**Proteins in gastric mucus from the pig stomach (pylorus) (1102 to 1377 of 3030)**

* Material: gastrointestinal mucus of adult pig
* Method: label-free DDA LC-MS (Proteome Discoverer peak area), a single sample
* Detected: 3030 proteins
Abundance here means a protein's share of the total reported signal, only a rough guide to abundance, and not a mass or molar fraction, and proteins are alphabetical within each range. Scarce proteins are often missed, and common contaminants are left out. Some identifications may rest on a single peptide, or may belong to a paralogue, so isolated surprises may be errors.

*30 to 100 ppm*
* ABCC3 ATP binding cassette subfamily C member 3
* ABHD6 Abhydrolase domain containing 6
* ACAT1 Acetyl-CoA acetyltransferase 1
* ACP1 Low molecular weight phosphotyrosine protein phosphatase
* ACP2 Uncharacterized protein
* ACSF2 Acyl-CoA synthetase family member 2
* ACSF3 Acyl-CoA synthetase family member 3
* ACTR3 Actin related protein 3
* ADI1 1,2-dihydroxy-3-keto-5-methylthiopentene dioxygenase
* ADRA2A Alpha-2A adrenergic receptor
* AFDN Afadin, adherens junction formation factor
* AIMP2 Uncharacterized protein
* AK2 Adenylate kinase 2, mitochondrial
* ALDH18A1 Delta-1-pyrroline-5-carboxylate synthase
* ALDH7A1 Aldehyde dehydrogenase 7 family member A1
* ANKRD13A Ankyrin repeat domain 13A
* ANKRD22 Ankyrin repeat domain 22
* AP1G1 AP-1 complex subunit gamma-1
* APOE Apolipoprotein E
* ARHGAP30 Rho GTPase activating protein 30
* ARRB1 Arrestin beta 1
* ASPH Aspartate beta-hydroxylase
* ATP2B4 Calcium-transporting ATPase
* ATP5F1E Uncharacterized protein
* ATP6V1B2 Vacuolar proton pump subunit B
* BAG1 BCL2 associated athanogene 1
* BCAP29 B cell receptor associated protein 29
* BDH1 3-hydroxybutyrate dehydrogenase 1
* BTF3L4 Basic transcription factor 3 like 4
* BTNL2 Butyrophilin like 2
* C4A Uncharacterized protein
* CA1 Carbonic anhydrase 1
* CAPZB F-actin-capping protein subunit beta
* CASK Calcium/calmodulin dependent serine protein kinase
* CASP3 Caspase-3
* CCAR2 DBC1 domain-containing protein
* CDK2 Cyclin dependent kinase 2
* CES3 Carboxylic ester hydrolase
* CGAS Cyclic GMP-AMP synthase
* CHID1 Chitinase domain containing 1
* CIB1 Calcium and integrin binding 1
* CLINT1 Clathrin interactor 1
* CMAS Cytidine monophosphate N-acetylneuraminic acid synthetase
* COASY Bifunctional coenzyme A synthase
* CPQ Peptidase_M28 domain-containing protein
* CPT1A Uncharacterized protein
* CPT2 Carn_acyltransf domain-containing protein
* CRYL1 Lambda-crystallin homolog
* CSNK1A1 Casein kinase I isoform alpha
* CSTB Cystatin-B
* CTSC Cathepsin C
* CTTN Cortactin
* CYCS Cytochrome c
* CYFIP2 Cytoplasmic FMR1-interacting protein
* CYP2S1 Cytochrome P450 family 2 subfamily S member 1
* CYP3A29 Cytochrome P450 3A29
* CYP51A1 Lanosterol 14-alpha demethylase
* DAD1 Dolichyl-diphosphooligosaccharide--protein glycosyltransferase subunit DAD1
* DAP3 Death associated protein 3
* DCAKD Dephospho-CoA kinase domain containing
* DCTN1 CAP-Gly domain-containing protein
* DCTN2 Dynactin subunit 2
* DDAH1 Dimethylarginine dimethylaminohydrolase 1
* DDX19B DEAD-box helicase 19B
* DDX60 DExD/H-box helicase 60
* DERL1 Derlin 1
* DKC1 Uncharacterized protein
* DNAJA1 DnaJ homolog subfamily A member 1 isoform 1
* DNM3 Dynamin 3
* DNPEP Aspartyl aminopeptidase
* DPYD Dihydropyrimidine dehydrogenase [NADP(+)]
* DSC2 Desmocollin 2
* DTD2 D-aminoacyl-tRNA deacylase 2
* DYNC1LI1 Dynein light intermediate chain
* EHD4 EH domain containing 4
* EIF1AX Eukaryotic translation initiation factor 1A, X-chromosomal
* EIF2S1 Eukaryotic translation initiation factor 2 subunit 1
* EIF3F Eukaryotic translation initiation factor 3 subunit F
* EIF3J Eukaryotic translation initiation factor 3 subunit J
* EIF4B Eukaryotic translation initiation factor 4B
* EIF4H Uncharacterized protein
* ELAVL1 ELAV-like protein
* EMILIN1 Elastin microfibril interfacer 1
* EML4 EMAP like 4
* FABP3 Fatty acid-binding protein, heart
* FAH Fumarylacetoacetase
* FAM120A Family with sequence similarity 120A
* FAM83H Family with sequence similarity 83 member H
* FGG Fibrinogen gamma chain
* FKBP8 Peptidylprolyl isomerase
* FLII FLII actin remodeling protein
* FMN1 Formin 1
* FNTA Farnesyltransferase, CAAX box, alpha
* FUCA1 Alpha-L-fucosidase
* G3BP1 G3BP stress granule assembly factor 1
* GALNT10 Polypeptide N-acetylgalactosaminyltransferase
* GALNT6 Polypeptide N-acetylgalactosaminyltransferase
* GAR1 H/ACA ribonucleoprotein complex subunit
* GBA3 Glucosylceramidase beta 3 (gene/pseudogene)
* GCLC Glutamate--cysteine ligase catalytic subunit isoform X3
* GCN1 GCN1 activator of EIF2AK4
* GNPDA1 Glucosamine-6-phosphate isomerase
* GOLGA2 Uncharacterized protein
* GOLGB1 Golgin B1
* GPX2 Glutathione peroxidase
* GRM7 Glutamate metabotropic receptor 7
* GSPT1 Eukaryotic peptide chain release factor GTP-binding subunit ERF3A isoform 1
* GSTK1 Glutathione S-transferase kappa
* GUSB Beta-glucuronidase
* GZMH Peptidase S1 domain-containing protein
* HACD3 Very-long-chain (3R)-3-hydroxyacyl-CoA dehydratase
* HCLS1 Hematopoietic cell-specific Lyn substrate 1
* HIBADH 3-hydroxyisobutyrate dehydrogenase
* HID1 HID1 domain containing
* HK3 Hexokinase 3
* HM13 Histocompatibility minor 13
* HMGB2 High mobility group protein B2
* HPCAL1 Hippocalcin-like protein 1
* HPRT1 Hypoxanthine-guanine phosphoribosyltransferase
* I3LLP2 Alpha-amylase
* IDH3G Isocitrate dehydrogenase
* IST1 IST1 factor associated with ESCRT-III
* ITGA2 Integrin subunit alpha 2
* ITGB8 Integrin beta
* ITIH2 Inter-alpha-trypsin inhibitor heavy chain H2
* IVD Uncharacterized protein
* KIF13B Kinesin-like protein
* LANCL1 LanC like 1
* LARS Leucyl-tRNA synthetase
* LGALS9 Galectin
* LOC100153446 Alpha-amylase
* LOC100157017 Uncharacterized protein
* LOC100512544 B30.2/SPRY domain-containing protein
* LOC100523213 Ig-like domain-containing protein
* LOC100620249 Peptidase A1 domain-containing protein
* LOC100626015 Uncharacterized protein
* LOC100736850 B30.2/SPRY domain-containing protein
* LOC100738684 Malignant T-cell-amplified sequence
* LOC110258309 C1q domain-containing protein
* LRRFIP2 LRR binding FLII interacting protein 2
* LSM2 U6 snRNA-associated Sm-like protein LSm2
* LSM4 LSM4 homolog, U6 small nuclear RNA and mRNA degradation associated
* MAN2B1 Alpha-mannosidase
* MAN2C1 Mannosidase alpha class 2C member 1
* MAP2K2 Uncharacterized protein
* MAP7 Microtubule associated protein 7
* MAPK1 Mitogen-activated protein kinase
* MAT2B Methionine adenosyltransferase 2B
* ME1 Malic enzyme
* MIA3 MIA SH3 domain ER export factor 3
* MPC2 Mitochondrial pyruvate carrier
* MRPL30 39S ribosomal protein L30, mitochondrial
* MRPS27 Mitochondrial ribosomal protein S27
* MVD Diphosphomevalonate decarboxylase
* MYO1F Myosin IF
* MYO5B Uncharacterized protein
* MYO7B Myosin VIIB
* NACA Uncharacterized protein
* NAGK N-acetylglucosamine kinase
* NCKAP1 NCK associated protein 1
* NDRG2 NDRG family member 2
* NDUFV3 Uncharacterized protein
* NIPSNAP3A Nipsnap homolog 3A
* NME3 Nucleoside diphosphate kinase
* NT5C 5', 3'-nucleotidase, cytosolic
* NUCB1 Nucleobindin 1
* NUCKS1 Nuclear casein kinase and cyclin dependent kinase substrate 1
* NUDC CS domain-containing protein
* NUMA1 Nuclear mitotic apparatus protein 1
* OAS1 2'-5'-oligoadenylate synthase 1
* OSBPL1A Oxysterol binding protein like 1A
* P15981 SLA class II histocompatibility antigen, DQ haplotype D alpha chain
* PC Pyruvate carboxylase
* PCCB Propionyl-CoA carboxylase beta chain, mitochondrial
* PCNA Proliferating cell nuclear antigen
* PDAP1 PDGFA associated protein 1
* PDXK Pyridoxal kinase
* PFKM ATP-dependent 6-phosphofructokinase
* PITPNA Phosphatidylinositol transfer protein alpha
* POLR2E RNA polymerase II subunit E
* PPIH Peptidylprolyl isomerase H
* PPP1R7 Uncharacterized protein
* PPP2R5C Serine/threonine-protein phosphatase 2A 56 kDa regulatory subunit
* PPP2R5D Protein phosphatase 2 regulatory subunit B'delta
* PPP6C Serine/threonine-protein phosphatase
* PRKAA2 5'-AMP-activated protein kinase catalytic subunit alpha-2
* PRKACA cAMP-dependent protein kinase catalytic subunit alpha
* PRKACB cAMP-dependent protein kinase catalytic subunit beta
* PRKAG1 5'-AMP-activated protein kinase subunit gamma-1
* PRKAR2A cAMP-dependent protein kinase type II-alpha regulatory subunit
* PRKCD Protein kinase C delta type
* PRMT1 Protein arginine methyltransferase 1
* PRPF8 Pre-mRNA processing factor 8
* PRXL2A Peroxiredoxin like 2A
* PSMA8 Proteasome subunit alpha type
* PSMC5 26S proteasome regulatory subunit 8
* PSMC6 Proteasome 26S subunit, ATPase 6
* PSMD1 26S proteasome non-ATPase regulatory subunit 1
* PSMD11 Proteasome 26S subunit, non-ATPase 11
* PSMD12 26S proteasome non-ATPase regulatory subunit 12
* PSMD7 Proteasome 26S subunit, non-ATPase 7
* PTGES3 Prostaglandin E synthase 3
* PTPN6 Protein tyrosine phosphatase non-receptor type 6
* PYGB Glycogen phosphorylase B
* QDPR Dihydropteridine reductase
* RAB5A Ras-related protein Rab-5A
* RAD23B RAD23 homolog B, nucleotide excision repair protein
* RBBP4 Histone-binding protein RBBP4
* REEP6 Receptor expression-enhancing protein
* REG4 Uncharacterized protein
* RPL13A 60S ribosomal protein L13a
* RPL14 Large ribosomal subunit protein eL14
* RPL17-C18orf32 RPL17-C18orf32 readthrough
* RPL26 Ribosomal protein L26
* RPL26L1 60S ribosomal protein L26-like 1 isoform X1
* RPL35A Uncharacterized protein
* RPS11 Ribosomal protein S11
* RPS27L 40S ribosomal protein S27
* RPS5 40S ribosomal protein S5
* RSL1D1 Ribosomal L1 domain containing 1
* RSU1 Ras suppressor protein 1
* S100A8 Protein S100
* SCCPDH Uncharacterized protein
* SDF4 Stromal cell derived factor 4
* SDHD Succinate dehydrogenase [ubiquinone] cytochrome b small subunit, mitochondrial
* SEC13 SEC13 homolog, nuclear pore and COPII coat complex component
* SEPHS2 Selenide, water dikinase 2
* SEPTIN7 Septin 7
* SERPINB9 Uncharacterized protein
* SF3A3 Splicing factor 3a subunit 3
* SF3B1 Splicing factor 3b subunit 1
* SF3B3 Splicing factor 3B subunit 3
* SHPK Sedoheptulokinase
* SLC4A4 Anion exchange protein
* SLC4A7 Solute carrier family 4 member 7
* SNAP23 Synaptosomal-associated protein
* SNRNP200 Small nuclear ribonucleoprotein U5 subunit 200
* SNRPB2 U1 small nuclear ribonucleoprotein A
* SNRPD2 Small nuclear ribonucleoprotein Sm D2
* SPATS2L Spermatogenesis associated serine rich 2 like
* SPCS3 Signal peptidase complex subunit 3
* SPTB Spectrin beta, erythrocytic
* SRP14 Signal recognition particle 14
* SSR1 Uncharacterized protein
* STT3B STT3 oligosaccharyltransferase complex catalytic subunit B
* STUB1 STIP1 homology and U-box containing protein 1
* STX7 Syntaxin 7
* STXBP2 Syntaxin-binding protein 2
* SURF1 SURF1-like protein
* SYNGR2 Synaptogyrin
* TAOK3 TAO kinase 3
* TAP2 Uncharacterized protein
* TBCA Tubulin-specific chaperone A
* TCEA1 Transcription elongation factor A1
* TFG Trafficking from ER to golgi regulator
* THOP1 Thimet oligopeptidase
* THYN1 Thymocyte nuclear protein 1
* TIAL1 TIA1 cytotoxic granule associated RNA binding protein like 1
* TKFC Triokinase/FMN cyclase
* TMEM97 Transmembrane protein 97
* TOMM40 Translocase of outer mitochondrial membrane 40
* TOR1AIP1 Torsin 1A interacting protein 1
* TRADD TNFRSF1A associated via death domain
* TWF1 Twinfilin actin binding protein 1
* TXN2 Thioredoxin 2
* UBE2Z Ubiquitin-conjugating enzyme E2 Z
* UCHL3 Ubiquitin carboxyl-terminal hydrolase
* UFSP2 UFM1 specific peptidase 2
* UPF1 UPF1 RNA helicase and ATPase
* UQCRC1 Ubiquinol-cytochrome c reductase core protein 1
* VILL Villin like
* VPS35 Vacuolar protein sorting-associated protein 35
* VPS36 Vacuolar protein sorting 36 homolog
* XPO1 Exportin 1
* YBX2 Y-box binding protein 2
* YKT6 Uncharacterized protein